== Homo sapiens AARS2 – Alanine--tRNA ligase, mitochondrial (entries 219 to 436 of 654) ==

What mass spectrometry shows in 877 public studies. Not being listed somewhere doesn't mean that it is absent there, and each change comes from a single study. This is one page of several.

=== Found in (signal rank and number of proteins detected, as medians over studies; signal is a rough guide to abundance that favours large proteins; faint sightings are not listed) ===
Ewing sarcoma xenograft tumors (Homo sapiens with Mus musculus) [#2200 of 5600 (1 study)]
induced pluripotent stem cells [#2600 of 7700 (15 studies, middle half 2100 to 3000)]
SK-N-BE(2) cells [#2400 of 6600 (2 studies, 2300 to 2400)]
PEO1 cells [#2300 of 6300 (1 study)]
T cells [#2000 of 4800 (4 studies, 1700 to 2700)]
patient-derived tumoroids [#2400 of 6600 (1 study)]
iPSC-derived podocytes [#1700 of 3400 (1 study)]
glioma stem cells [#2500 of 7000 (3 studies, 2500 to 4200)]
RPMI-8226 cells [#2300 of 6200 (2 studies, 1600 to 3100)]
kidney [#1900 of 4200 (4 studies, 1500 to 2800)]
cervical squamous cell carcinoma cells [#2400 of 6300 (1 study)]
iPSC-derived myoblasts [#2300 of 5700 (1 study)]
RS4;11 cells [#2300 of 5800 (1 study)]
astrocytes [#2200 of 5600 (1 study)]
SKM-1 cells [#2300 of 6000 (1 study)]
PeTa cells [#1800 of 3700 (1 study)]
SEM cells [#2700 of 8100 (1 study)]
SW620 cells [#2500 of 6800 (3 studies, 310 to 2600)]
SET-2 cells [#2300 of 5900 (1 study)]
astrocytes (Homo sapiens with Human immunodeficiency virus 1 with Severe acute respiratory syndrome coronavirus 2) [#2300 of 5600 (1 study)]
SK-OV-3 cells [#2000 of 4400 (4 studies, 1600 to 2400)]
pancreatic islets [#2300 of 5800 (2 studies, 1400 to 3200)]
LP-1 cells [#2700 of 8100 (1 study)]
colon organoids [#2200 of 5400 (2 studies, 1700 to 2800)]
SW1710 cells [#1500 of 2500 (1 study)]
induced neurons [#2600 of 7600 (3 studies, 2200 to 3200)]
PC-3 cells [#2300 of 5800 (10 studies, middle half 1900 to 2800)]
SNU-423 cells [#2500 of 6600 (1 study)]
cortical organoids [#2100 of 4900 (3 studies, 2100 to 2900)]
iPSC-derived neurons [#2500 of 6900 (5 studies, 1700 to 3100)]
DLD-1 cells [#2500 of 6600 (5 studies, 2100 to 3600)]
IMR-90 cells [#2600 of 7500 (1 study)]
mobilized peripheral blood CD34+ cells [#2800 of 8300 (1 study)]
cancer cell lines [#2600 of 6900 (2 studies, 2100 to 3000)]
colorectal cancer organoids [#2400 of 6300 (2 studies, 1300 to 3600)]
LX-2 cells [#2600 of 7300 (2 studies, 2300 to 3000)]
craniopharyngioma [#1900 of 3600 (1 study)]
HLE-B3 cells [#2100 of 4600 (1 study)]
astrocytes (Homo sapiens with Severe acute respiratory syndrome coronavirus 2) [#2300 of 5600 (1 study)]
iPSC-derived cardiomyocytes [#2400 of 6100 (6 studies, 1500 to 2800)]
OE33 cells [#2300 of 5500 (1 study)]
CaOV3 cells [#2200 of 5000 (1 study)]
Ramos cells [#2300 of 5500 (4 studies, 990 to 2600)]
iPSC-derived cardiac cells [#2600 of 6800 (1 study)]
SCaBER cells [#2300 of 5400 (1 study)]
colon [#2100 of 4400 (3 studies, 2000 to 2400)]
HD-MB03 cells [#2100 of 4300 (2 studies, 2000 to 2200)]
WaGa cells (Homo sapiens with Merkel cell polyomavirus) [#2000 of 4200 (1 study)]
fibroblasts [#2700 of 7300 (3 studies, 2300 to 2900)]
Huh1 cells [#2400 of 5900 (2 studies, 1300 to 3500)]
GP2d cells [#2500 of 6200 (1 study)]
HFFF-TERT fibroblasts (Homo sapiens with Human betaherpesvirus 5) [#2600 of 7000 (2 studies, 2300 to 2900)]
VM-Cub-1 cells [#1500 of 2400 (1 study)]
HCCLM3 cells [#2400 of 5800 (1 study)]
LS1034 cells [#2800 of 7900 (1 study)]
OVSAHO cells [#2200 of 5000 (1 study)]
CD4+ CAR-T cells [#2300 of 5100 (1 study)]
CD34+ bone marrow cells [#2000 of 4100 (1 study)]
A431/CCKBR cells [#1900 of 3500 (1 study)]
colon goblet cells [#2600 of 6800 (1 study)]
Panc 10.05 cells [#2400 of 5500 (1 study)]
PL-21 cells [#2400 of 5700 (1 study)]
CD8+ CAR-T cells [#2600 of 6400 (1 study)]
PSN1 cells [#3000 of 8900 (1 study)]
skin [#2400 of 5400 (1 study)]
HepAD38 cells [#2100 of 4400 (1 study)]
T47D cells [#2500 of 5900 (3 studies, 1800 to 3200)]
hippocampal graft (Homo sapiens with Mus musculus) [#2800 of 7600 (1 study)]
SNU-387 cells [#2600 of 6300 (2 studies, 1600 to 3500)]
cultured adipocytes [#2500 of 6000 (1 study)]
22Rv1 cells [#2400 of 5600 (6 studies, 1300 to 2900)]
LS174T cells [#2500 of 6000 (1 study)]
HEL cells [#2400 of 5500 (1 study)]
trophectoderm-like cells [#3000 of 8600 (1 study)]
HUVEC-CS cells [#2500 of 5900 (1 study)]
Caco-2 cells [#2500 of 6000 (4 studies, 1100 to 3000)]
iPSC-derived microglia [#2700 of 6700 (2 studies, 2400 to 3000)]
esophagus [#2500 of 5800 (3 studies, 2100 to 3100)]
diffuse intrinsic pontine glioma cells [#1700 of 2600 (1 study)]
bone marrow stromal stem cells [#2000 of 3700 (1 study)]
OCI-AML5 cells [#2500 of 5900 (1 study)]
skin organoid epidermis [#2800 of 7100 (1 study)]
OVCAR-3 cells [#3100 of 8700 (2 studies, 2800 to 3300)]
pancreatic cancer cells [#2600 of 6300 (3 studies, 2200 to 3100)]
H1299 cells [#2800 of 7300 (3 studies, 2100 to 3600)]
monocyte-derived macrophages [#2500 of 5800 (5 studies, 1100 to 3700)]
LGG275 astrocytoma cells [#2400 of 5300 (1 study)]
exocrine pancreas parenchyma [#2500 of 5900 (1 study)]
EBC-1 cells [#2800 of 7100 (1 study)]
HaCaT cells [#3000 of 8400 (3 studies, 2900 to 3300)]
2-cell embryo [#2600 of 6100 (1 study)]
Purkinje cells [#1900 of 3400 (1 study)]
metastatic pancreatic ductal adenocarcinoma tumor [#2800 of 7000 (1 study)]
pancreatic stellate cells [#2200 of 4200 (1 study)]
BT-474 cells [#2600 of 6100 (3 studies, 1800 to 3200)]
urothelial cells [#2900 of 7500 (1 study)]
cholangiocytes [#2900 of 7500 (1 study)]
embryonic stem cells [#2800 of 7100 (6 studies, 1400 to 4200)]
Expi293F cells [#2000 of 3400 (1 study)]
urothelial cells (Homo sapiens with BK polyomavirus) [#2900 of 7500 (1 study)]
MDA-MB-231 cells [#2700 of 6300 (14 studies, middle half 2000 to 3600)]
SK-BR-3 cells [#2500 of 5700 (2 studies, 1900 to 3200)]
iPSC-derived cortical neurons [#2500 of 5500 (2 studies, 2000 to 2900)]
A549 cells (Homo sapiens with Influenza A virus) [#3200 of 8800 (2 studies, 2500 to 3900)]
CA1 region of hippocampus [#2500 of 5300 (1 study)]
colorectal adenoma [#2400 of 5200 (2 studies, 2200 to 2700)]
bone marrow plasma cells [#2100 of 3900 (1 study)]
stem cell-derived cardiomyocyte aggregates [#2100 of 4000 (1 study)]
dermal microvascular endothelial cells [#2800 of 6700 (2 studies, 2400 to 3200)]
A2780 cells [#2900 of 7300 (3 studies, 2500 to 3000)]
midbrain organoids [#2700 of 6300 (1 study)]
MNT-1 cells [#2600 of 5800 (2 studies, 1500 to 3700)]
tumor pericytes [#2600 of 5600 (1 study)]
Merkel cell carcinoma xenograft tumor (Homo sapiens with Mus musculus) [#3600 of 11000 (1 study)]
olfactory neuroepithelial cells [#1900 of 2900 (1 study)]
osteoblasts [#2900 of 7100 (1 study)]
Tig120 fibroblasts [#2000 of 3500 (1 study)]
lentoid bodies [#3200 of 8700 (1 study)]
trophoblast stem cells [#2500 of 5200 (2 studies, 1700 to 3300)]
H4 neuroglioma cells [#2000 of 3500 (1 study)]
NB4 cells [#2700 of 6000 (1 study)]
umbilical vein endothelial cells [#2600 of 5600 (4 studies, 950 to 4400)]
HPAC cells [#2700 of 6100 (1 study)]
IGROV1 cells [#2500 of 5200 (1 study)]
AGS cells [#2500 of 5300 (3 studies, 2100 to 2600)]
PANC-1 cells [#3100 of 7800 (3 studies, 2900 to 4100)]
NCI-H1568 cells [#3000 of 7200 (1 study)]
KM12L4a cells [#2600 of 5600 (1 study)]
MCF-7 cells [#2800 of 6500 (18 studies, middle half 2500 to 3500)]
A375 cells [#2700 of 6000 (12 studies, middle half 2400 to 3100)]
Caco-2 cells (Homo sapiens with Severe acute respiratory syndrome coronavirus 2) [#2500 of 5100 (4 studies, 2000 to 3000)]
SK-N-BE(2) cells (Homo sapiens with Human alphaherpesvirus 3) [#2600 of 5600 (1 study)]
leukemic stem/progenitor cells [#3100 of 7800 (1 study)]
nasal mucosa [#2200 of 4000 (1 study)]
hepatic stellate cells [#2900 of 6400 (1 study)]
cerebral organoids [#2900 of 6500 (6 studies, 1900 to 3700)]
H9 embryonic stem cells [#2400 of 4600 (1 study)]
neural progenitor cells [#3100 of 7300 (3 studies, 2900 to 3700)]
cancer-associated fibroblasts [#2900 of 6700 (2 studies, 2000 to 3900)]
KM12 cells [#2700 of 5500 (2 studies, 1300 to 4000)]
primary hepatocytes [#2600 of 5400 (2 studies, 2600 to 2700)]
JHOC-5 cells [#3000 of 6900 (2 studies, 2900 to 3100)]
adipocytes [#2000 of 3000 (1 study)]
MCF7 and T47D cells [#3100 of 7400 (1 study)]
MIA PaCa-2 cells [#2800 of 6100 (7 studies, 670 to 3700)]
HPNE cells [#2600 of 4900 (1 study)]
QBI-293 cells [#3000 of 7000 (1 study)]
vertebra bone marrow [#2700 of 5400 (1 study)]
hepatocyte spheroids [#2200 of 3400 (2 studies, 1800 to 2500)]
brainstem organoids [#2000 of 3000 (1 study)]
mesangial cells [#3100 of 6800 (1 study)]
Ewing sarcoma cells [#3200 of 7300 (1 study)]
HK-2 cells [#2500 of 4600 (2 studies, 2000 to 3000)]
melanoma [#3200 of 7300 (3 studies, 2000 to 3200)]
germinal vesicle oocytes [#2900 of 6000 (1 study)]
GAMG cells [#3100 of 7000 (2 studies, 2400 to 3800)]
prostate cancer cells [#3400 of 8400 (2 studies, 3200 to 3600)]
liver [#2700 of 5100 (11 studies, middle half 2300 to 3300)]
cardiac microtissue [#2100 of 3300 (1 study)]
HFFF2 cells (Homo sapiens with Human betaherpesvirus 5) [#3100 of 6800 (1 study)]
T24 cells [#3300 of 7700 (2 studies, 2700 to 3800)]
synovial fibroblasts [#2900 of 6000 (1 study)]
CD4+ T cells [#3300 of 7700 (2 studies, 2300 to 4300)]
HFF-1 cells (Homo sapiens with Human betaherpesvirus 5) [#2700 of 5100 (1 study)]
colorectal tumor [#3400 of 8000 (2 studies, 3000 to 3700)]
SeAx cells [#2200 of 3500 (1 study)]
liver metastasis [#3100 of 7000 (1 study)]
hESC-derived organoids [#3200 of 7200 (1 study)]
HUVEC [#3000 of 6500 (5 studies, 2800 to 4300)]
mesenchymal stem cells [#3100 of 6900 (2 studies, 1500 to 4800)]
organotypic epidermis [#3100 of 6700 (1 study)]
iPSC-derived astrocytes [#3100 of 6800 (4 studies, 1200 to 3800)]
SK-N-SH cells [#2200 of 3300 (1 study)]
left ventricle [#2800 of 5600 (4 studies, 2600 to 3400)]
BT-549 cells [#3200 of 7200 (2 studies, 2600 to 3900)]
HSC-6 cells [#2200 of 3200 (1 study)]
peripheral blood mononuclear cells [#3000 of 6100 (4 studies, 2100 to 4200)]
MDA-MB-415 cells [#2400 of 4000 (1 study)]
ileum [#2300 of 3500 (1 study)]
CD4+CCR6+ T cells [#2700 of 5000 (1 study)]
RCC4 cells [#3100 of 6300 (1 study)]
MDA-MB-231-LM2 cells [#2900 of 5600 (1 study)]
thyroid gland [#2500 of 4100 (2 studies, 2400 to 2500)]
AsPC-1 cells [#3200 of 6700 (1 study)]
HFF-1 cells [#3300 of 7200 (2 studies, 2900 to 3700)]
HCT-15 cells [#2800 of 5400 (1 study)]
bone marrow mesenchymal stem cells [#2900 of 5500 (2 studies, 2700 to 3100)]
brain [#2900 of 5700 (2 studies, 2900 to 3000)]
HAP1 cells [#3300 of 7100 (11 studies, middle half 2100 to 4000)]
ARPE-19 cells [#3500 of 8300 (1 study)]
frontal cortex [#2200 of 3300 (1 study)]
perirhinal cortex [#2700 of 4900 (1 study)]
KARPAS-45 cells [#2300 of 3400 (1 study)]
AC16 cells [#3100 of 6500 (2 studies, 2800 to 3400)]
brain microvascular endothelial cells [#2800 of 5100 (4 studies, 2400 to 2800)]
differentiated neural progenitor cells [#3000 of 5900 (1 study)]
dermal lymphatic endothelial cells [#2700 of 4600 (1 study)]
RPTEC/TERT1 cells [#2500 of 4000 (1 study)]
HFFF-TERT fibroblasts (Homo sapiens with human cytomegalovirus) [#3400 of 7300 (1 study)]
MelJuSo cells [#3200 of 6700 (1 study)]
stem cell-derived cerebral organoids [#2900 of 5600 (1 study)]
OPM-2 cells [#3500 of 8100 (1 study)]
keratinocytes [#2600 of 4300 (3 studies, 2300 to 2600)]
substantia nigra [#2800 of 5000 (2 studies, 2400 to 3200)]
naive T cells [#2900 of 5400 (1 study)]
renal proximal tubular epithelial cells [#3400 of 7500 (1 study)]
A549-hACE2 cells (Homo sapiens with Severe acute respiratory syndrome coronavirus 2) [#3200 of 6700 (1 study)]
SK-MEL-147 cells [#3500 of 8000 (1 study)]
iPSC-derived dopaminergic neurons [#3700 of 8800 (1 study)]
A549-hACE2 cells [#3200 of 6700 (1 study)]
head and neck squamous cell carcinoma tumor [#3800 of 9200 (1 study)]
lung tumor [#3300 of 6800 (2 studies, 2600 to 4000)]
LM3 cells [#2900 of 5300 (1 study)]
double-positive cells [#3100 of 5800 (1 study)]
Burkitt lymphoma tumor [#2800 of 4900 (1 study)]
renal proximal tubular epithelial cells (Homo sapiens with BK polyomavirus) [#3500 of 7500 (1 study)]
SW48 cells [#2300 of 3400 (1 study)]
NCI-H2030 cells [#3000 of 5600 (2 studies, 2800 to 3200)]